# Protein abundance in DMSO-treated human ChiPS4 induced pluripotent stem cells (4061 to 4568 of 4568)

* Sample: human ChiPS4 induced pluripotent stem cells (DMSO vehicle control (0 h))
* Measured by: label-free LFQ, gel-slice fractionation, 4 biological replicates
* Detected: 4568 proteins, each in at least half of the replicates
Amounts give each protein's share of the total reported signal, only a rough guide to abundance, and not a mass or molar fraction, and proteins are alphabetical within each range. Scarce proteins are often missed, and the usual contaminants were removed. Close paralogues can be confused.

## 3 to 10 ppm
Alpha- and gamma-adaptin-binding protein p34 (AAGAB); Alpha/beta hydrolase domain-containing protein 17B (ABHD17B); 1-acylglycerol-3-phosphate O-acyltransferase ABHD5 (ABHD5); Short-chain specific acyl-CoA dehydrogenase, mitochondrial (ACADS); Acyl-coenzyme A thioesterase 1 (ACOT1/ACOT2/ACOT6); Adhesion G protein-coupled receptor L2 (ADGRL2); Adipocyte enhancer-binding protein 1 (AEBP1); RAC-beta serine/threonine-protein kinase (AKT2); CD166 antigen (ALCAM); Ankyrin repeat and LEM domain-containing protein 2 (ANKLE2); Ankyrin repeat and MYND domain-containing protein 2 (ANKMY2); Methylthioribulose-1-phosphate dehydratase (APIP); Apolipoprotein L2 (APOL2); Brefeldin A-inhibited guanine nucleotide-exchange protein 3 (ARFGEF3); Rho GTPase-activating protein 45 (ARHGAP45); Rho guanine nucleotide exchange factor 40 (ARHGEF40); ARL14 effector protein (ARL14EP); ADP-ribosylation factor-like protein 2-binding protein (ARL2BP); ADP-ribosylation factor-like protein 5B (ARL5B); Armadillo repeat-containing X-linked protein 1 (ARMCX1); Abnormal spindle-like microcephaly-associated protein (ASPM); Autophagy-related protein 9A (ATG9A); ATP synthase F(0) complex subunit f, mitochondrial (ATP5MF); V-type proton ATPase 16 kDa proteolipid subunit c (ATP6V0C).
BEN domain-containing protein 3 (BEND3); BET1-like protein (BET1L); BRD4-interacting chromatin-remodeling complex-associated protein (BICRA); Biogenesis of lysosome-related organelles complex 1 subunit 4 (BLOC1S4); BMP-2-inducible protein kinase (BMP2K); Bromodomain-containing protein 8 (BRD8); BRI3-binding protein (BRI3BP); Calcium-dependent secretion activator 2 (CADPS2); Peripheral plasma membrane protein CASK (CASK); Caspase-9 (CASP9); Coiled-coil domain-containing protein 137 (CCDC137); Cyclin-L1 (CCNL1); Cdc42 effector protein 4 (CDC42EP4); Cell division control protein 6 homolog (CDC6); Centromere-associated protein E (CENPE); Centrin-2 (CETN2); Coiled-coil-helix-coiled-coil-helix domain-containing protein 2 (CHCHD2/CHCHD2P9); Charged multivesicular body protein 1b (CHMP1B); COX assembly mitochondrial protein homolog (CMC1); Conserved oligomeric Golgi complex subunit 3 (COG3); Conserved oligomeric Golgi complex subunit 6 (COG6); Collagen alpha-2(I) chain (COL1A2); Collagen alpha-1(IV) chain (COL4A1); Ubiquinone biosynthesis monooxygenase COQ6, mitochondrial (COQ6).
Capping protein-inhibiting regulator of actin dynamics (CRACD); Cathepsin L2 (CTSV); CXXC-type zinc finger protein 1 (CXXC1); DDB1- and CUL4-associated factor 16 (DCAF16); mRNA-decapping enzyme 1B (DCP1B); ATP-dependent RNA helicase DDX55 (DDX55); DEP domain-containing protein 1B (DEPDC1B); Deubiquitinase DESI2 (DESI2); Dehydrogenase/reductase SDR family member 4 (DHRS4); DIS3-like exonuclease 2 (DIS3L2); DnaJ homolog subfamily A member 4 (DNAJA4); DnaJ homolog subfamily C member 16 (DNAJC16); Protein DPCD (DPCD); Eukaryotic translation initiation factor 4E transporter (EIF4ENIF1); ELMO domain-containing protein 2 (ELMOD2); Very long chain fatty acid elongase 1 (ELOVL1); ER membrane protein complex subunit 10 (EMC10); Ephrin type-A receptor 2 (EPHA2); Epidermal growth factor receptor kinase substrate 8-like protein 1 (EPS8L1); 3'-5' exoribonuclease 1 (ERI1); Persulfide dioxygenase ETHE1, mitochondrial (ETHE1); Exocyst complex component 3 (EXOC3); Protein FAM177A1 (FAM177A1); Prostamide/prostaglandin F synthase (FAM213B).
F-box only protein 21 (FBXO21); F-box only protein 7 (FBXO7); rRNA-processing protein FCF1 homolog (FCF1); Vascular endothelial growth factor receptor 1 (FLT1); Fibronectin type III domain-containing protein 3B (FNDC3B); FUN14 domain-containing protein 1 (FUNDC1); FYVE and coiled-coil domain-containing protein 1 (FYCO1); Gamma-aminobutyric acid receptor-associated protein-like 2 (GABARAPL2); FAD-linked sulfhydryl oxidase ALR (GFER); ADP-ribosylation factor-binding protein GGA1 (GGA1); Zinc finger protein GLI2 (GLI2); Golgi integral membrane protein 4 (GOLIM4); Gephyrin (GPHN); Putative GTP-binding protein 6 (GTPBP6); Protein HEXIM1 (HEXIM1); High mobility group nucleosome-binding domain-containing protein 4 (HMGN4); Alpha-internexin (INA); Inhibitor of growth protein 5 (ING5); Integrator complex subunit 14 (INTS14); Integrator complex subunit 7 (INTS7); Insulin receptor substrate 2 (IRS2); Iron-sulfur cluster assembly 1 homolog, mitochondrial (ISCA1); Iron-sulfur cluster assembly enzyme ISCU (ISCU); Integrin alpha-2 (ITGA2).
Integrin alpha-5 (ITGA5); Lysine-specific demethylase 2A (KDM2A); Lysine-specific demethylase 4A (KDM4A); Histone-lysine N-methyltransferase 2A (KMT2A); Histone-lysine N-methyltransferase 2D (KMT2D); Ragulator complex protein LAMTOR4 (LAMTOR4); LIM domain-binding protein 1 (LDB1); Leucine-rich repeat-containing protein 42 (LRRC42); LYR motif-containing protein 4 (LYRM4); ADP-ribose glycohydrolase MACROD1 (MACROD1); Membrane-associated guanylate kinase, WW and PDZ domain-containing protein 2 (MAGI2); Beta-mannosidase (MANBA); Mediator of RNA polymerase II transcription subunit 27 (MED27); Myocyte-specific enhancer factor 2D (MEF2D); Menin (MEN1); MICAL-like protein 1 (MICALL1); Myeloid leukemia factor 2 (MLF2); Neprilysin (MME); Motile sperm domain-containing protein 2 (MOSPD2); Large ribosomal subunit protein mL53 (MRPL53); Large ribosomal subunit protein mL54 (MRPL54); Large ribosomal subunit protein mL55 (MRPL55); Small ribosomal subunit protein uS15m (MRPS15); Myocardin-related transcription factor A (MRTFA).
Methylsterol monooxygenase 1 (MSMO1); 5-formyltetrahydrofolate cyclo-ligase (MTHFS); Translation initiation factor IF-2, mitochondrial (MTIF2); Myeloid-associated differentiation marker (MYADM); Myoferlin (MYOF); N-alpha-acetyltransferase 20 (NAA20); Nuclear receptor coactivator 5 (NCOA5); Nuclear distribution protein nudE homolog 1 (NDE1/NDEL1); Protein NDRG2 (NDRG2); NADH dehydrogenase [ubiquinone] 1 beta subcomplex subunit 8, mitochondrial (NDUFB8); Neudesin (NENF); Nuclear transcription factor Y subunit beta (NFYB); Peptide-N(4)-(N-acetyl-beta-glucosaminyl)asparagine amidase (NGLY1); NF-kappa-B inhibitor-interacting Ras-like protein 2 (NKIRAS2); Nuclear receptor subfamily 2 group F member 6 (NR2F6); GTPase NRas (NRAS); 5-cytosine rRNA methyltransferase NSUN4 (NSUN4); Inositol polyphosphate 5-phosphatase OCRL (OCRL); Phosphofurin acidic cluster sorting protein 1 (PACS1); Pterin-4-alpha-carbinolamine dehydratase (PCBD1); Programmed cell death protein 4 (PDCD4); PDZ and LIM domain protein 4 (PDLIM4); Chronophin (PDXP); Peroxisomal targeting signal 1 receptor (PEX5).
PHD finger protein 14 (PHF14); PRKCA-binding protein (PICK1); 1-phosphatidylinositol 3-phosphate 5-kinase (PIKFYVE); E3 ubiquitin-protein ligase Praja-2 (PJA2); Paraneoplastic antigen Ma1 (PNMA1); DNA-directed RNA polymerases I and III subunit RPAC2 (POLR1D); DNA-directed RNA polymerases I, II, and III subunit RPABC2 (POLR2F); Ribonuclease P protein subunit p29 (POP4); Liprin-beta-1 (PPFIBP1); Protein phosphatase inhibitor 2 family member B (PPP1R2B/PPP1R2); Serine/threonine-protein phosphatase 6 regulatory subunit 1 (PPP6R1); Inactive tyrosine-protein kinase PRAG1 (PRAG1); Presenilin-1 (PSEN1); Proteasome subunit beta type-8 (PSMB8); Homologous-pairing protein 2 homolog (PSMC3IP); Tyrosine-protein phosphatase non-receptor type 14 (PTPN14); Sulfhydryl oxidase 1 (QSOX1); Rab11 family-interacting protein 1 (RAB11FIP1); Ras-related protein Rab-23 (RAB23); Ras-related protein Rab-38 (RAB38); Ras-related protein Rab-4B (RAB4B); Guanine nucleotide exchange factor MSS4 (RABIF); Ras-related protein Ral-B (RALB); RalA-binding protein 1 (RALBP1).
RB1-inducible coiled-coil protein 1 (RB1CC1); RNA-binding protein 38 (RBM38/RBM24); RNA-binding motif protein, X-linked 2 (RBMX2); Arginine-glutamic acid dipeptide repeats protein (RERE); MHC class II regulatory factor RFX1 (RFX1); E3 ubiquitin-protein ligase RNF181 (RNF181); Ribosomal protein uL24-like (RPL26L1); Ribosomal RNA-processing protein 8 (RRP8); Rotatin (RTTN); Selenoprotein N (SELENON); Selenoprotein S (SELENOS); Thioredoxin reductase-like selenoprotein T (SELENOT); Septin-8 (SEPTIN8); Probable helicase senataxin (SETX); SAGA-associated factor 29 (SGF29); Shugoshin 2 (SGO2); Sharpin (SHARPIN); Paired amphipathic helix protein Sin3b (SIN3B); Monocarboxylate transporter 4 (SLC16A3); Mitochondrial ornithine transporter 1 (SLC25A15); Mitochondrial basic amino acids transporter (SLC25A29); Solute carrier family 25 member 32 (SLC25A32); Zinc transporter ZIP10 (SLC39A10); Large neutral amino acids transporter small subunit 2 (SLC7A8).
SWI/SNF-related matrix-associated actin-dependent regulator of chromatin subfamily A member 2 (SMARCA2); Nonsense-mediated mRNA decay factor SMG9 (SMG9); Spermatogenesis-associated serine-rich protein 2 (SPATS2); Sterol regulatory element-binding protein 2 (SREBF2); Sulfiredoxin-1 (SRXN1); Protein SSXT (SS18); Microtubule nucleation factor SSNA1 (SSNA1); Metalloreductase STEAP3 (STEAP3); Synaptic vesicle glycoprotein 2A (SV2A); Transcription initiation factor TFIID subunit 10 (TAF10); Transcription initiation factor TFIID subunit 9 (TAF9/TAF9B); Transcription elongation factor A protein-like 5 (TCEAL5); Transcription factor 7-like 1 (TCF7L1); Tyrosyl-DNA phosphodiesterase 1 (TDP1); Teneurin-3 (TENM3); Homeobox protein TGIF2 (TGIF2); Probable tRNA(His) guanylyltransferase (THG1L); Translation machinery-associated protein 7 (TMA7); Bax inhibitor 1 (TMBIM6); Transmembrane protein 161A (TMEM161A); Transmembrane protein 201 (TMEM201); Transmembrane protein 245 (TMEM245); Proton-transporting V-type ATPase complex assembly regulator TMEM9 (TMEM9); Thiol S-methyltransferase TMT1A (TMT1A).
Protein disulfide-isomerase TMX3 (TMX3); DNA topoisomerase 3-alpha (TOP3A); TOX high mobility group box family member 4 (TOX4/TOX/TOX3); Trafficking protein particle complex subunit 12 (TRAPPC12); 18S rRNA aminocarboxypropyltransferase (TSR3); Uveal autoantigen with coiled-coil domains and ankyrin repeats (UACA); E3 ubiquitin-protein ligase UBR3 (UBR3); Unconventional prefoldin RPB5 interactor 1 (URI1); Ubiquitin carboxyl-terminal hydrolase 9Y (USP9Y); Vesicle-associated membrane protein 7 (VAMP7); Vacuolar protein sorting-associated protein 11 homolog (VPS11); Vacuolar protein sorting-associated protein 51 homolog (VPS51); Putative WAS protein family homolog 3 (WASH3P/WASH2P/WASHC1/…); Xaa-Pro aminopeptidase 3 (XPNPEP3); Zinc finger C3HC-type protein 1 (ZC3HC1); Abscission/NoCut checkpoint regulator (ZFYVE19); Zinc finger protein 609 (ZNF609).

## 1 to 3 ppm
Acyl-CoA-binding domain-containing protein 5 (ACBD5); Acyl-CoA synthetase short-chain family member 3, mitochondrial (ACSS3); Actin-related protein 10 (ACTR10); Actin-related protein 5 (ACTR5); AF4/FMR2 family member 4 (AFF4); Akirin-2 (AKIRIN2); Dolichyl pyrophosphate Man9GlcNAc2 alpha-1,3-glucosyltransferase (ALG6); Archaemetzincin-2 (AMZ2).
Anaphase-promoting complex subunit 10 (ANAPC10); Ankyrin repeat domain-containing protein 40 (ANKRD40); AP-4 complex subunit mu-1 (AP4M1); Rho guanine nucleotide exchange factor 18 (ARHGEF18); Armadillo repeat-containing protein 10 (ARMC10); ATPase family AAA domain-containing protein 5 (ATAD5); Ubiquitin-like modifier-activating enzyme ATG7 (ATG7); ATP synthase mitochondrial F1 complex assembly factor 1 (ATPAF1).
Galactosylgalactosylxylosylprotein 3-beta-glucuronosyltransferase 3 (B3GAT3); BAR/IMD domain-containing adapter protein 2 (BAIAP2); Bcl-2-like protein 12 (BCL2L12); Betaine--homocysteine S-methyltransferase 1 (BHMT/BHMT2); Bridge-like lipid transfer protein family member 3B (BLTP3B); Bromodomain-containing protein 1 (BRD1); BUD13 homolog (BUD13); Uncharacterized protein C14orf119 (C14orf119).
Uncharacterized protein C19orf47 (C19orf47); C2 domain-containing protein 5 (C2CD5); Ashwin (C2orf49); Uncharacterized protein C6orf132 (C6orf132); Voltage-dependent calcium channel subunit alpha-2/delta-1 (CACNA2D1); Calmodulin-regulated spectrin-associated protein 2 (CAMSAP2); Cytosolic arginine sensor for mTORC1 subunit 1 (CASTOR1); Chromobox protein homolog 2 (CBX2).
Cyclin-Y-like protein 1 (CCNYL1); Vacuolar fusion protein CCZ1 homolog (CCZ1/CCZ1B); Cell division cycle 7-related protein kinase (CDC7); Cadherin-2 (CDH2); Chromodomain-helicase-DNA-binding protein 7 (CHD7); Choline/ethanolamine kinase (CHKB); Rab proteins geranylgeranyltransferase component A 2 (CHML); Chondroitin sulfate synthase 2 (CHPF).
CLK4-associating serine/arginine rich protein (CLASRP); Metal transporter CNNM3 (CNNM3); CCR4-NOT transcription complex subunit 8 (CNOT8); Cytochrome c oxidase assembly factor 1 homolog (COA1); Conserved oligomeric Golgi complex subunit 5 (COG5); COMM domain-containing protein 8 (COMMD8); Catechol O-methyltransferase domain-containing protein 1 (COMTD1); Cysteine-rich protein 2 (CRIP2).
Quinone oxidoreductase-like protein 1 (CRYZL1); CTD nuclear envelope phosphatase 1 (CTDNEP1); Cytoplasmic tRNA 2-thiolation protein 2 (CTU2); Stromal cell-derived factor 1 (CXCL12); Death-associated protein kinase 3 (DAPK3); Deoxyribose-phosphate aldolase (DERA); Dehydrogenase/reductase SDR family member 7B (DHRS7B); Probable ATP-dependent RNA helicase DHX34 (DHX34).
DnaJ homolog subfamily B member 14 (DNAJB14); 2-(3-amino-3-carboxypropyl)histidine synthase subunit 2 (DPH2); Ribonuclease 3 (DROSHA); Dystrobrevin alpha (DTNA/DTNB); Epidermal growth factor-like protein 7 (EGFL7); Eukaryotic translation initiation factor 2-alpha kinase 3 (EIF2AK3); RNA polymerase II elongation factor ELL (ELL); Elongator complex protein 5 (ELP5).
Homeobox protein engrailed-2 (EN2); EGF domain-specific O-linked N-acetylglucosamine transferase (EOGT); Band 4.1-like protein 3 (EPB41L3); Endoplasmic reticulum lectin 1 (ERLEC1); Exocyst complex component 8 (EXOC8); Adrenodoxin, mitochondrial (FDX1); Ferrochelatase, mitochondrial (FECH); Fibronectin type-III domain-containing protein 3A (FNDC3A).
Glutamyl-tRNA(Gln) amidotransferase subunit C, mitochondrial (GATC); Gem-associated protein 8 (GEMIN8); Putative glutathione hydrolase 3 proenzyme (GGT3P/GGT2P/GGT1); Golgi-associated plant pathogenesis-related protein 1 (GLIPR2); Glutaredoxin-1 (GLRX); Guanine nucleotide-binding protein subunit beta-like protein 1 (GNB1L); Guanine nucleotide-binding protein G(I)/G(S)/G(O) subunit gamma-5 (GNG5); N-acetylglucosamine-1-phosphotransferase subunits alpha/beta (GNPTAB).
Growth factor receptor-bound protein 10 (GRB10); GRIP1-associated protein 1 (GRIPAP1); Beta-adrenergic receptor kinase 1 (GRK2/GRK3); Gasdermin-D (GSDMD); Glutathione S-transferase Mu 4 (GSTM4/GSTM1); General transcription factor IIH subunit 3 (GTF2H3); Hematopoietic lineage cell-specific protein (HCLS1); Histone deacetylase 4 (HDAC4).
Histone deacetylase 7 (HDAC7); DNA helicase B (HELB); Probable E3 ubiquitin-protein ligase HERC1 (HERC1); Non-histone chromosomal protein HMG-14 (HMGN1); Protein Hook homolog 2 (HOOK2); Inhibitor of Bruton tyrosine kinase (IBTK); SOSS complex subunit C (INIP); Chromatin-remodeling ATPase INO80 (INO80).
Phosphatidylinositol 3,4,5-trisphosphate 5-phosphatase 2 (INPPL1); Integrin alpha-3 (ITGA3); Junctophilin-1 (JPH1); KN motif and ankyrin repeat domain-containing protein 1 (KANK1); Vascular endothelial growth factor receptor 2 (KDR); 3-ketodihydrosphingosine reductase (KDSR); Kinesin-like protein KIF17 (KIF17); Kinesin light chain 2 (KLC2).
Killer cell lectin-like receptor subfamily G member 2 (KLRG2); Protein KRI1 homolog (KRI1); Laminin subunit alpha-2 (LAMA2); Xylosyl- and glucuronyltransferase LARGE2 (LARGE2); Latent-transforming growth factor beta-binding protein 1 (LTBP1); Complex III assembly factor LYRM7 (LYRM7); MAP kinase-activating death domain protein (MADD); Lysosomal alpha-mannosidase (MAN2B1).
Dual specificity mitogen-activated protein kinase kinase 3 (MAP2K3); MAP3K12-binding inhibitory protein 1 (MBIP); Methyl-CpG-binding protein 2 (MECP2); Mediator of RNA polymerase II transcription subunit 12 (MED12); Maternal embryonic leucine zipper kinase (MELK); MICOS complex subunit MIC13 (MICOS13); Migration and invasion enhancer 1 (MIEN1); MIT domain-containing protein 1 (MITD1).
Multiple myeloma tumor-associated protein 2 (MMTAG2); M-phase phosphoprotein 8 (MPHOSPH8); Mpv17-like protein 2 (MPV17L2); MRN complex-interacting protein (MRNIP); Large ribosomal subunit protein bL27m (MRPL27); Large ribosomal subunit protein bL34m (MRPL34); Small ribosomal subunit protein bS21m (MRPS21); Microtubule cross-linking factor 1 (MTCL1).
Mitochondrial ribosome-associated GTPase 1 (MTG1); Mitochondrial transcription rescue factor 1 (MTRES1); Metaxin-3 (MTX3); Unconventional myosin-X (MYO10); Mitotic-spindle organizing protein 2B (MZT2B/MZT2A); NEDD4-binding protein 1 (N4BP1); Complex I intermediate-associated protein 30, mitochondrial (NDUFAF1); Protein NipSnap homolog 3A (NIPSNAP3A).
Neuromedin-U (NMU); Protein N-terminal asparagine amidohydrolase (NTAN1); NAD-capped RNA hydrolase NUDT12 (NUDT12); 2-oxoglutarate and iron-dependent oxygenase domain-containing protein 2 (OGFOD2); Origin recognition complex subunit 6 (ORC6); Palladin (PALLD); Protein PALS1 (PALS1); PAN2-PAN3 deadenylation complex catalytic subunit PAN2 (PAN2).
PAX-interacting protein 1 (PAXIP1); PDZ domain-containing protein 8 (PDZD8); Pyroglutamyl-peptidase 1 (PGPEP1); Phosphorylase b kinase regulatory subunit alpha, liver isoform (PHKA2); Phosphorylase b kinase gamma catalytic chain, liver/testis isoform (PHKG2); Pleckstrin homology-like domain family B member 2 (PHLDB2); GPI-anchor transamidase component PIGU (PIGU); Pleckstrin homology domain-containing family G member 3 (PLEKHG3).
DNA-directed RNA polymerase II subunit GRINL1A (POLR2M); Protein phosphatase 1 regulatory subunit 12C (PPP1R12C); Serine/threonine-protein phosphatase 6 regulatory subunit 2 (PPP6R2); Protein arginine N-methyltransferase 6 (PRMT6); Pre-mRNA-processing factor 40 homolog B (PRPF40B); Proline-rich protein 11 (PRR11); Phosphatidylglycerophosphatase and protein-tyrosine phosphatase 1 (PTPMT1); Receptor-type tyrosine-protein phosphatase alpha (PTPRA).
Receptor-type tyrosine-protein phosphatase kappa (PTPRK); Pumilio homolog 2 (PUM2); Glycogen phosphorylase, muscle form (PYGM); Ras-related protein Rab-12 (RAB12); Ras-related protein Rab-19 (RAB19); Ras-related protein Rab-2B (RAB2B); Ral GTPase-activating protein subunit alpha-1 (RALGAPA1); Rap guanine nucleotide exchange factor 6 (RAPGEF6).
Retinoic acid receptor responder protein 2 (RARRES2); Probable arginine--tRNA ligase, mitochondrial (RARS2); Ras GTPase-activating protein 1 (RASA1); RCC1 domain-containing protein 1 (RCCD1); ATP-dependent DNA helicase Q4 (RECQL4); ATP-dependent DNA helicase Q5 (RECQL5); Transcription factor p65 (RELA); Regulator of G-protein signaling 10 (RGS10).
Antiviral innate immune response receptor RIG-I (RIGI); E3 ubiquitin-protein ligase RNF114 (RNF114); Ribonuclease P protein subunit p25 (RPP25); Ras-related protein R-Ras (RRAS); Ribosomal RNA processing protein 36 homolog (RRP36); Probable ribosome biogenesis protein RLP24 (RSL24D1); Serine/Arginine-related protein 53 (RSRC1); SAC3 domain-containing protein 1 (SAC3D1).
Protein Smaug homolog 2 (SAMD4B); Spindle assembly abnormal protein 6 homolog (SASS6); Myotubularin-related protein 5 (SBF1); Sterol regulatory element-binding protein cleavage-activating protein (SCAP); Protein SCO2 homolog, mitochondrial (SCO2); Succinate dehydrogenase [ubiquinone] cytochrome b small subunit, mitochondrial (SDHD); Selenocysteine insertion sequence-binding protein 2 (SECISBP2); Neuronal-specific septin-3 (SEPTIN3).
SH3 domain-containing protein 19 (SH3D19); Histone RNA hairpin-binding protein (SLBP); Mitochondrial thiamine pyrophosphate carrier (SLC25A19); Solute carrier family 35 member E1 (SLC35E1); Sodium-dependent multivitamin transporter (SLC5A6); Stromal membrane-associated protein 1 (SMAP1); Beta-synuclein (SNCB); Gamma-synuclein (SNCG).
Spatacsin (SPG11); Protein sprouty homolog 4 (SPRY4); Helicase SRCAP (SRCAP); Syntaxin-16 (STX16); Succinate--CoA ligase [GDP-forming] subunit beta, mitochondrial (SUCLG2); Sulfite oxidase, mitochondrial (SUOX); Transcription initiation factor TFIID subunit 2 (TAF2); Transcription initiation factor TFIID subunit 8 (TAF8).
TBC1 domain family member 1 (TBC1D1); TBC1 domain family member 22B (TBC1D22B); TBC1 domain family member 5 (TBC1D5); Serine/threonine-protein kinase TBK1 (TBK1); Transcription factor 12 (TCF12); Tudor domain-containing protein 3 (TDRD3); Tectonin beta-propeller repeat-containing protein 2 (TECPR2); Telomeric repeat-binding factor 1 (TERF1).
Transcription factor Dp-1 (TFDP1); Transmembrane protein 131-like (TMEM131L); Trimeric intracellular cation channel type B (TMEM38B); TNF receptor-associated factor 2 (TRAF2); Trafficking protein particle complex subunit 2B (TRAPPC2B/TRAPPC2); E3 ubiquitin-protein ligase TRIM21 (TRIM21); E3 ubiquitin-protein ligase TRIM65 (TRIM65); Tetratricopeptide repeat protein 38 (TTC38).
Tumor suppressor candidate 2 (TUSC2); tRNA wybutosine-synthesizing protein 5 (TYW5); Ubiquitin-conjugating enzyme E2 A (UBE2A); Ubiquinol-cytochrome c reductase complex assembly factor 1 (UQCC1); Cytochrome b-c1 complex subunit 6, mitochondrial (UQCRH); Valine--tRNA ligase, mitochondrial (VARS2); Vacuolar protein sorting-associated protein 16 homolog (VPS16); Vacuolar protein sorting-associated protein 8 homolog (VPS8).
Serine/threonine-protein kinase VRK2 (VRK2); WASH complex subunit 3 (WASHC3); WD repeat and FYVE domain-containing protein 3 (WDFY3); Protein WWC2 (WWC2); Transcriptional repressor protein YY1 (YY1); Zinc finger CCCH domain-containing protein 7A (ZC3H7A); AN1-type zinc finger protein 1 (ZFAND1); Zinc finger protein 42 homolog (ZFP42).
Zinc finger matrin-type protein 2 (ZMAT2); Zinc finger protein 22 (ZNF22); E3 SUMO-protein ligase ZNF451 (ZNF451); Zinc finger protein 589 (ZNF589); E3 ubiquitin-protein ligase ZNF598 (ZNF598); Zinc finger protein 850 (ZNF850).

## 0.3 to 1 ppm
ATP-binding cassette sub-family B member 6 (ABCB6); ADP-ribosylation factor-related protein 1 (ARFRP1); Beta-2-microglobulin (B2M); Biorientation of chromosomes in cell division protein 1 (BOD1); Coiled-coil domain-containing protein 174 (CCDC174); Serine/threonine-protein kinase MRCK gamma (CDC42BPG); Claspin (CLSPN); Deoxyguanosine kinase, mitochondrial (DGUOK); FK506-binding protein-like (FKBPL); Haloacid dehalogenase-like hydrolase domain-containing protein 3 (HDHD3); Intercellular adhesion molecule 3 (ICAM3); Little elongation complex subunit 2 (ICE2); KAT8 regulatory NSL complex subunit 1 (KANSL1); Nuclear receptor coactivator 2 (NCOA2); NHS-like protein 1 (NHSL1); Nucleobindin-2 (NUCB2); 2-oxoglutarate and iron-dependent oxygenase domain-containing protein 3 (OGFOD3); ORM1-like protein 2 (ORMDL2); Oxysterol-binding protein-related protein 3 (OSBPL3); 1-phosphatidylinositol 4,5-bisphosphate phosphodiesterase eta-1 (PLCH1); PRKR-interacting protein 1 (PRKRIP1).
E3 ubiquitin-protein ligase SHPRH (SHPRH); Solute carrier family 38 member 10 (SLC38A10); snRNA-activating protein complex subunit 4 (SNAPC4); Protein SPT2 homolog (SPTY2D1); Terminal nucleotidyltransferase 4B (TENT4B); Mechanosensitive cation channel TMEM63A (TMEM63A); Vacuolar ATPase assembly protein VMA22 (VMA22); Zinc fingers and homeoboxes protein 2 (ZHX2).